# Gramd4 (GRAM domain-containing protein 4) in Mus musculus [Q8CB44]

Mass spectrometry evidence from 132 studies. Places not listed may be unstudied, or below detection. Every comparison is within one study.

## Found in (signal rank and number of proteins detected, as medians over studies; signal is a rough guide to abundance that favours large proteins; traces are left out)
- induced regulatory T cells  #1200 of 3800 (1 study)
- liver-recruited macrophages  #1600 of 4600 (1 study)
- quadriceps muscle  #1600 of 4000 (1 study)
- activated CD4+ T cells  #1800 of 4600 (2 studies, 1700 to 1800)
- colon epithelium (Mus musculus with Citrobacter rodentium)  #2100 of 6300 (1 study)
- naive CD8+ T cells  #1800 of 4700 (2 studies, 1700 to 1900)
- natural killer cells  #2200 of 4600 (2 studies, 1400 to 2900)
- visceral adipose tissue  #3000 of 8700 (1 study)
- CD4+ T cells  #2700 of 7200 (4 studies, 2400 to 5000)
- B16-F10 cells  #2800 of 7400 (1 study)
- fibroblasts  #3000 of 7900 (1 study)
- subcutaneous adipose tissue  #3200 of 8700 (1 study)
- Th2 cells  #2900 of 7200 (2 studies, 2700 to 3100)
- primary neurons  #3600 of 9200 (1 study)
- podocytes  #3200 of 7400 (1 study)
- brown adipose tissue  #3200 of 6600 (2 studies, 2000 to 4300)
- bone marrow pro/pre-B cells  #2600 of 4200 (1 study)
- cardiomyocytes  #3000 of 5800 (2 studies, 2900 to 3200)
- Th17 cells  #3100 of 6000 (1 study)
- naive CD4+ T cells  #2600 of 4200 (2 studies, 2400 to 2800)
- CD8+ T cells  #3300 of 6800 (8 studies, middle half 2400 to 4100)
- heart left ventricle  #2900 of 5100 (2 studies, 2600 to 3200)
- glomeruli  #4000 of 9700 (1 study)
- cortical astrocytes  #3300 of 6500 (1 study)
- tenocytes  #3200 of 6200 (1 study)
- NIH-3T3 cells  #3400 of 6800 (3 studies, 3200 to 3700)
- cortical neurons (Mus musculus with West Nile virus)  #2900 of 4800 (1 study)
- gastric epithelial cells  #2800 of 4400 (1 study)
- LLC cells  #3100 of 5500 (1 study)
- striatum  #3800 of 7800 (3 studies, 3100 to 4800)
- prefrontal cortex  #3200 of 5600 (2 studies, 2400 to 4000)
- epididymal white adipose tissue  #3500 of 6700 (2 studies, 2800 to 4200)
- colon epithelial cells  #3700 of 7300 (2 studies, 3300 to 4000)
- MH22a cells  #3400 of 6300 (1 study)
- forebrain  #3800 of 7600 (1 study)
- hepatoma cells  #4100 of 8600 (1 study)
- C2C12 cells  #3500 of 6100 (2 studies, 2900 to 4100)
- spinal cord stem cell cultures  #3200 of 4900 (1 study)
- mast cells  #3700 of 6600 (1 study)
- adipose tissue  #3700 of 6500 (1 study)
- heart  #3300 of 5300 (2 studies, 2400 to 4300)
- E0771 cells  #3600 of 6000 (1 study)
- NSC-34 cells  #3700 of 6300 (1 study)
- lung  #4200 of 8200 (2 studies, 3400 to 5000)
- cortical neurons  #3600 of 6000 (5 studies, 3200 to 4300)
- cytotoxic T cells  #3900 of 6700 (4 studies, 3600 to 4600)
- bone marrow inflammatory monocytes  #3900 of 6700 (1 study)
- hippocampus  #4100 of 7300 (5 studies, 3300 to 5100)
- cerebral cortex  #4100 of 7200 (3 studies, 4000 to 4500)
- spinal cord macrophages  #4400 of 8400 (1 study)
- cerebellum  #3800 of 6300 (2 studies, 3500 to 4100)
- thymus  #4300 of 8000 (1 study)
- gonadal white adipocytes  #4300 of 7600 (1 study)
- bone marrow-derived macrophages  #4300 of 7800 (1 study)
- spleen B cells  #3800 of 5900 (2 studies, 3500 to 4100)
- hematopoietic progenitor cells  #4000 of 6600 (1 study)
- embryonic fibroblasts  #4100 of 6800 (9 studies, middle half 4000 to 4400)
- brain  #4500 of 7600 (7 studies, 3300 to 5100)
- thalamus  #4800 of 8800 (1 study)
- hypothalamus  #4200 of 6300 (3 studies, 3900 to 4400)
- B cells  #4400 of 7100 (2 studies, 4200 to 4700)
- activated B cells  #4700 of 7800 (2 studies, 4500 to 4800)
- lymph node T cells  #4400 of 7000 (1 study)
- γδT17 cells  #4200 of 6100 (1 study)
- pancreatic cancer cells  #4600 of 7100 (1 study)
- ML-1 cells  #4600 of 7000 (1 study)
- hippocampal neurons  #4700 of 7300 (2 studies, 4200 to 5200)
- cultured microglia  #4700 of 7000 (1 study)
- kidney glomerulus  #5200 of 8800 (1 study)
- kidney  #5800 of 11000 (1 study)
- lung fibroblasts  #4800 of 7100 (1 study)
- spleen  #5300 of 8600 (3 studies, 5300 to 5500)
- T cells  #5100 of 7400 (1 study)
- Hepa 1-6 cells  #5200 of 7800 (1 study)
- liver  #6300 of 11000 (1 study)

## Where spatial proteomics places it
- endoplasmic reticulum  cortical neurons

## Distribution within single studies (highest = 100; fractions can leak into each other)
- brain 100, kidney 72, liver 55
- fractions of neural stem cells: nucleus 100, whole 36, cytosol 12
- fractions of 4T1 cells: blebbisomes 100, 2800 g pellet 73, large extracellular vesicles 49, motile vesicles 32, down to small extracellular vesicles 21

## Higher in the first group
- splenic CD23+ B cells from mice, purified and stimulated in vitro; TLR9 ligand added vs none, in wild-type B cells stimulated with anti-IgM and anti-CD40: 1.6× (n=4)
- splenic CD23+ B cells from mice, purified and stimulated in vitro; TLR9 ligand added vs none, in Rock1 knockout B cells stimulated with anti-IgM and anti-CD40: 1.6× (n=4)
- membrane fraction of bone marrow cells from INR leukemic mice co-cultured with bone marrow endothelial cells; Compound 27 Elovl1 inhibitor (7 days) vs vehicle: 1.6× (n=3)
- mouse embryonic fibroblasts and early iPSC colonies during reprogramming with Yamanaka factors; CYLD-deficient vs wild-type, day 3 of reprogramming: 1.5× (n=3)
- mouse EPP2 pancreatic cancer cells with doxycycline-induced Cas9; 50 nM rapamycin (40 h) vs DMSO in control cells: 1.6× (n=5)
- mouse EPP2 pancreatic cancer cells with doxycycline-induced Cas9; Ctu1 knockout vs control, both with 50 nM rapamycin: 1.7× (n=5)
- mouse EPP2 pancreatic cancer cells with doxycycline-induced Cas9; Elp3 knockout vs control, both with 50 nM rapamycin: 1.7× (n=5)
- mouse EPP2 pancreatic cancer cells with doxycycline-induced Cas9; 50 nM rapamycin (40 h) vs DMSO in Ctu1 knockout cells: 2× (n=5)
- mouse EPP2 pancreatic cancer cells with doxycycline-induced Cas9; 50 nM rapamycin (40 h) vs DMSO in Elp3 knockout cells: 1.8× (n=5)
- NP-40 soluble fraction of left ventricles of 14-17 week old mice; Rbm20 R636Q knock-in vs wild type: 1.4× (n=6)
- cytoplasmic fraction of livers from 3-month-old C57BL/6 mice; hepatocyte-specific Atg7 knockout vs control: 5.4×
- mouse NIH-3T3 fibroblasts; valinomycin with oleic acid vs valinomycin alone: 8.8× (n=3)
- NIH3T3 mouse fibroblast stable clones expressing human Erk1; Erk1 R84S vs wild-type Erk1, day 3: 2.3× (n=3)
- murine T cells; hypoxia vs normoxia, wild type: 1.7× (n=4)

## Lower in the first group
- B cells purified from lymph nodes of adult C57BL/6 mice; anti-IgM (40 h) vs naive: 3.2× (n=3)
- B cells purified from lymph nodes of adult C57BL/6 mice; anti-IgM + anti-CD40 (40 h) vs naive: 4.2× (n=3)
- brain of C57BL/6J mice; 4 weeks vs 1 week of age: 1.5× (n=9)
- CD8+ T cells from wild-type mice; CD3/CD28 stimulation for 48 h vs not stimulated, Foxk1 knockout: 2.1× (n=4)
- medium conditioned for 24 h by gonadal white adipose tissue adipocytes from high-fat-diet-fed mice; medium from Atg7 knockout adipocytes vs medium from wild type adipocytes, both on high-fat diet: 1.6× (n=4)
- mouse Hepa1-6 hepatoma cells; 6-AN/Cys@ZIF-8 (24 h) vs untreated: 1.5× (n=4)
- mouse MH22a hepatoma cells; tirapazamine-resistant subline (kept in 5 µM tirapazamine) vs parental line: 1.6× (n=3)
- mouse NIH-3T3 fibroblasts; valinomycin vs vehicle: 1.6× (n=3)

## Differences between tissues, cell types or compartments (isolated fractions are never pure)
- Mus musculus; cTECs vs mTECs: 1.9× lower (n=3)
- Mus musculus; kidney vs brain: 1.4× lower (n=2)
- Mus musculus; liver vs brain: 1.8× lower (n=2)
- mouse neural stem cells; nucleus vs whole cell input: 2.8× higher (n=4)
- mouse neural stem cells; nucleus vs cytosol: 8× higher (n=4)
- Mus musculus T-cell blasts; exosomes vs parental cell lysate: 6.1× higher (n=3)

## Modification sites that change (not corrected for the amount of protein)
- S75 phosphorylation (Q8CB44): mouse 3T3-L1 adipocytes differentiated in culture; insulin (100 nM, 10 min) vs no insulin, in control cells: 1.8× lower (n=6)
- S75 phosphorylation (Q8CB44): mouse 3T3-L1 adipocytes differentiated in culture; dexamethasone vs untreated, both unstimulated: 2.6× lower (n=4)
- S75 phosphorylation (Q8CB44): mouse Ba/F3 pro-B cells expressing JAK2; EPO vs untreated, wild-type JAK2: 2.7× lower (n=4)
- S75 phosphorylation (Q8CB44): mouse Ba/F3 pro-B cells expressing JAK2; ruxolitinib and EPO vs EPO alone, wild-type JAK2: 3.5× higher (n=4)
- S79 phosphorylation (Q8CB44): mouse 3T3-L1 adipocytes differentiated in culture; LY2090314 (100 nM, 20 min) vs DMSO: 2.5× higher (n=4)
- S79 phosphorylation (Q8CB44): mouse 3T3-L1 adipocytes differentiated in culture; dexamethasone vs untreated, both unstimulated: 2.2× lower (n=4)
- S79 phosphorylation (Q8CB44): mouse Ba/F3 pro-B cells expressing JAK2; ruxolitinib and EPO vs EPO alone, wild-type JAK2: 3.7× higher (n=4)